AEBP1 (AE binding protein 1), Bos taurus [F1N1C7]

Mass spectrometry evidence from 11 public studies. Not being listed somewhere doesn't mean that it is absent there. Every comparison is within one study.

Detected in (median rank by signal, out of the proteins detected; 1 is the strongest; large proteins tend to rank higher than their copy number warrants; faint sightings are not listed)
rumen epithelium — no. 1000 of 3000 (1 study)
vitreous humor — no. 650 of 1200 (1 study)
submandibular gland — no. 1100 of 3100 (1 study)
kidney — no. 1600 of 5200 (1 study)
testis — no. 1500 of 4400 (1 study)
anterior pituitary — no. 1900 of 3800 (1 study)
arcuate nucleus — no. 2200 of 4300 (1 study)

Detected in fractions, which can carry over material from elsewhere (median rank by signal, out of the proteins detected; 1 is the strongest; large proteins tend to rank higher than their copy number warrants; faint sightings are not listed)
articular cartilage, culture medium — no. 30 of 470 (1 study)
ovarian medulla, decellularized extracellular matrix — no. 210 of 2200 (1 study)
ovarian cortex, decellularized extracellular matrix — no. 220 of 1900 (1 study)
bone, guanidine HCl extract — no. 140 of 620 (1 study)
oviduct, decellularized extracellular matrix — no. 370 of 2500 (1 study)
endometrium, decellularized extracellular matrix — no. 340 of 1900 (1 study)

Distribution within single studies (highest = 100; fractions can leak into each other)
ovarian medulla decellularized extracellular matrix 100, ovarian cortex decellularized extracellular matrix 83, oviduct decellularized extracellular matrix 47, endometrium decellularized extracellular matrix 38

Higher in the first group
primary bovine myoblast lines derived from skeletal muscle and expanded in culture | conventional differentiation medium vs undifferentiated myoblasts in myoblast medium | 1.5-fold (n=2)

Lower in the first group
culture medium of knee articular cartilage explants from 1-2-week-old calves | TNFα/IL-6/sIL-6R cytokines vs untreated | 7-fold (n=3)
culture medium of knee articular cartilage explants from 1-2-week-old calves | injury plus cytokines vs untreated | 3.5-fold (n=3)
culture medium of knee articular cartilage explants from 1-2-week-old calves | dexamethasone vs untreated | 2.3-fold (n=3)
culture medium of knee articular cartilage explants from 1-2-week-old calves | dexamethasone vs none, both after mechanical injury | 2.2-fold (n=3)